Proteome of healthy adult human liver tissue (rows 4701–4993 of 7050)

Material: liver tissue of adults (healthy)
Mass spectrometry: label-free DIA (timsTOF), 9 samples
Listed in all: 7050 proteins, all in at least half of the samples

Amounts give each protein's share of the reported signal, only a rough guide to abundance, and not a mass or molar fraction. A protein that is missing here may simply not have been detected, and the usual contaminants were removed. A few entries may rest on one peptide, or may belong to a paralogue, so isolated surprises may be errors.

4701. PRORP  13 ppm
4702. STXBP1  13 ppm
4703. PARP16  13 ppm
4704. CDK2  13 ppm
4705. MPHOSPH6  13 ppm
4706. CD4  13 ppm
4707. POFUT2  13 ppm
4708. NCF4  13 ppm
4709. SGK3  13 ppm
4710. GPR89A/GPR89B  13 ppm
4711. RCN3  13 ppm
4712. APOC4  13 ppm
4713. FCHSD2  13 ppm
4714. MTNAP1  13 ppm
4715. LTBP4  13 ppm
4716. RHPN2  13 ppm
4717. UBL7  13 ppm
4718. MOSPD2  13 ppm
4719. NEK7  13 ppm
4720. CC2D1B  13 ppm
4721. ALAS1  13 ppm
4722. SNRPD2  13 ppm
4723. TRIP10  13 ppm
4724. CUL7  13 ppm
4725. GNPTAB  13 ppm
4726. ACTR10  13 ppm
4727. GORASP1  13 ppm
4728. MTMR4  13 ppm
4729. DOCK10  13 ppm
4730. PSMG4  13 ppm
4731. CYB5R2  13 ppm
4732. ZNF709  13 ppm
4733. SGCE  13 ppm
4734. MRPS26  13 ppm
4735. NUP35  13 ppm
4736. NGEF  13 ppm
4737. PCOLCE  13 ppm
4738. LIMD1  13 ppm
4739. APPL2  13 ppm
4740. UBXN8  13 ppm
4741. NPEPL1  13 ppm
4742. NSL1  13 ppm
4743. ABHD12  13 ppm
4744. GOPC  13 ppm
4745. EPM2A  13 ppm
4746. AVEN  13 ppm
4747. BET1L  13 ppm
4748. OIT3  13 ppm
4749. DCTN4  13 ppm
4750. CPNE8  13 ppm
4751. MST1  13 ppm
4752. RNF13  13 ppm
4753. NRP1  13 ppm
4754. POLR2M  13 ppm
4755. CEP63  13 ppm
4756. LPGAT1  13 ppm
4757. RAVER1  13 ppm
4758. NUP88  13 ppm
4759. DHRSX  13 ppm
4760. TACC1  13 ppm
4761. PES1  13 ppm
4762. MRPS28  13 ppm
4763. LRRC41  13 ppm
4764. MICAL3  13 ppm
4765. GNB4  13 ppm
4766. PPP1R8  13 ppm
4767. GPD2  13 ppm
4768. PLPP1  13 ppm
4769. PPP2R2D  13 ppm
4770. MRPL28  13 ppm
4771. INPPL1  13 ppm
4772. COQ10A  13 ppm
4773. PTPRM  13 ppm
4774. C11orf98  13 ppm
4775. TDRP  13 ppm
4776. SART3  13 ppm
4777. EFNB1  13 ppm
4778. RNASEL  13 ppm
4779. COG7  13 ppm
4780. LEMD3  13 ppm
4781. NOL6  13 ppm
4782. LARP4  13 ppm
4783. MSR1  13 ppm
4784. SLC66A2  13 ppm
4785. GSK3A  13 ppm
4786. TTC39C  13 ppm
4787. C5orf22  13 ppm
4788. AMN  13 ppm
4789. PXDC1  13 ppm
4790. EPB41L1  13 ppm
4791. COPS6  13 ppm
4792. MINK1  13 ppm
4793. MRPL2  13 ppm
4794. CCDC43  13 ppm
4795. ANO10  13 ppm
4796. FARP2  13 ppm
4797. NCBP1  13 ppm
4798. BOP1  13 ppm
4799. ITGA9  13 ppm
4800. DRAP1  13 ppm
4801. VPS33B  13 ppm
4802. TXNIP  13 ppm
4803. EIF2D  13 ppm
4804. ITGAL  13 ppm
4805. CXorf38  13 ppm
4806. RBM15  13 ppm
4807. PAIP2  13 ppm
4808. BLOC1S4  13 ppm
4809. SLC35F6  13 ppm
4810. COLEC11  13 ppm
4811. ZC3H4  13 ppm
4812. RAB31  13 ppm
4813. SAFB2  13 ppm
4814. C1QA  13 ppm
4815. GALK2  13 ppm
4816. CHLSN  13 ppm
4817. SKAP2  13 ppm
4818. CCR1  13 ppm
4819. LYAR  13 ppm
4820. CFHR1  13 ppm
4821. PLSCR1  13 ppm
4822. ATP2A3  13 ppm
4823. DPF2  13 ppm
4824. MED4  13 ppm
4825. UPF3B  13 ppm
4826. ELOVL5  13 ppm
4827. LCAT  13 ppm
4828. ATXN3  13 ppm
4829. APAF1  13 ppm
4830. TPRKB  13 ppm
4831. GNPAT  13 ppm
4832. CKM  13 ppm
4833. ENPP4  13 ppm
4834. PAQR6  13 ppm
4835. MRPS6  13 ppm
4836. SNRNP27  13 ppm
4837. EVL  13 ppm
4838. YOD1  13 ppm
4839. TMED1  12 ppm
4840. CYP2S1  12 ppm
4841. DBR1  12 ppm
4842. TRIM14  12 ppm
4843. RCC2  12 ppm
4844. FADD  12 ppm
4845. ACOT7  12 ppm
4846. ANAPC13  12 ppm
4847. POLG2  12 ppm
4848. XPC  12 ppm
4849. FXYD2  12 ppm
4850. CTR9  12 ppm
4851. FHIP1B  12 ppm
4852. AP1S2  12 ppm
4853. RPRD1A  12 ppm
4854. SPART  12 ppm
4855. HLA-F  12 ppm
4856. EBNA1BP2  12 ppm
4857. FBXO3  12 ppm
4858. PPP2R5C  12 ppm
4859. PDE3B  12 ppm
4860. STAG2  12 ppm
4861. CSTF2T  12 ppm
4862. CDHR5  12 ppm
4863. CLGN  12 ppm
4864. COPS7B  12 ppm
4865. PPP1R18  12 ppm
4866. TIMMDC1  12 ppm
4867. UBE2O  12 ppm
4868. INTS5  12 ppm
4869. CDC42EP2  12 ppm
4870. SGCB  12 ppm
4871. SLC33A1  12 ppm
4872. LIPC  12 ppm
4873. INPP5K  12 ppm
4874. AGO2  12 ppm
4875. RARRES2  12 ppm
4876. ATP6AP2  12 ppm
4877. NPRL3  12 ppm
4878. CD5L  12 ppm
4879. FCHO2  12 ppm
4880. GIMAP1-GIMAP5  12 ppm
4881. PRKAA2  12 ppm
4882. ADIPOQ  12 ppm
4883. ALG11  12 ppm
4884. SERINC1  12 ppm
4885. DNAJC25  12 ppm
4886. TCIRG1  12 ppm
4887. AASDHPPT  12 ppm
4888. CHMP7  12 ppm
4889. NMNAT1  12 ppm
4890. PSD3  12 ppm
4891. C1orf43  12 ppm
4892. GPC1  12 ppm
4893. SDE2  12 ppm
4894. GUF1  12 ppm
4895. MMP15  12 ppm
4896. XAB2  12 ppm
4897. ITPK1  12 ppm
4898. ANTXR2  12 ppm
4899. POLR2E  12 ppm
4900. LPXN  12 ppm
4901. CHORDC1  12 ppm
4902. FAAH  12 ppm
4903. SNCG  12 ppm
4904. HK3  12 ppm
4905. TBC1D10A  12 ppm
4906. CETN2  12 ppm
4907. PRP4K  12 ppm
4908. FLYWCH2  12 ppm
4909. CAND2  12 ppm
4910. PTGIS  12 ppm
4911. CNTN4  12 ppm
4912. GOLPH3  12 ppm
4913. MPHOSPH10  12 ppm
4914. NR2C2AP  12 ppm
4915. UBE2J1  12 ppm
4916. TMEM223  12 ppm
4917. MUL1  12 ppm
4918. IFIH1  12 ppm
4919. GIPC3  12 ppm
4920. CEP170  12 ppm
4921. RABEPK  12 ppm
4922. PARVG  12 ppm
4923. INTS8  12 ppm
4924. CDKN2AIP  12 ppm
4925. MRPL51  12 ppm
4926. CLIC3  12 ppm
4927. MOCS3  12 ppm
4928. FAM83H  12 ppm
4929. TM9SF2  12 ppm
4930. ZFYVE21  12 ppm
4931. CSAG1  12 ppm
4932. GET4  12 ppm
4933. CLEC1B  12 ppm
4934. FAM177A1  12 ppm
4935. UBLCP1  12 ppm
4936. SEC23B  12 ppm
4937. THOC1  12 ppm
4938. JAK1  12 ppm
4939. GYPA  12 ppm
4940. IGFBP6  12 ppm
4941. DCTN6  12 ppm
4942. PSTPIP2  12 ppm
4943. RIF1  12 ppm
4944. NKIRAS1  12 ppm
4945. DBN1  12 ppm
4946. PDLIM3  12 ppm
4947. MCAM  12 ppm
4948. CACNA2D1  12 ppm
4949. ZFYVE26  12 ppm
4950. RASA1  12 ppm
4951. SSH3  12 ppm
4952. BRIX1  12 ppm
4953. PDCD2  12 ppm
4954. OTUD4  12 ppm
4955. EML1  12 ppm
4956. RNF31  12 ppm
4957. LDLRAP1  12 ppm
4958. MAP4K4  12 ppm
4959. USP8  12 ppm
4960. DEF6  12 ppm
4961. TRIM56  12 ppm
4962. SLC16A7  12 ppm
4963. TMEM106B  12 ppm
4964. MPZL1  12 ppm
4965. NAPEPLD  12 ppm
4966. PRKG1  12 ppm
4967. ORMDL3  12 ppm
4968. DNAJC19  12 ppm
4969. SPTLC1  12 ppm
4970. CPSF1  12 ppm
4971. CYRIA  12 ppm
4972. NUB1  12 ppm
4973. IL13RA1  12 ppm
4974. OTUB2  12 ppm
4975. TRAPPC12  12 ppm
4976. PTPRS  12 ppm
4977. RNASEH2A  12 ppm
4978. PTPN23  12 ppm
4979. PLA2G15  12 ppm
4980. TOMM6  12 ppm
4981. TADA2B  12 ppm
4982. IRF2BP2  12 ppm
4983. GLYR1  12 ppm
4984. GNL3  12 ppm
4985. STAG1  12 ppm
4986. POGLUT1  12 ppm
4987. MICU3  12 ppm
4988. PPTC7  12 ppm
4989. GPN1  12 ppm
4990. PLEKHA1  12 ppm
4991. CELF1  12 ppm
4992. SUPT5H  12 ppm
4993. ZNF428  12 ppm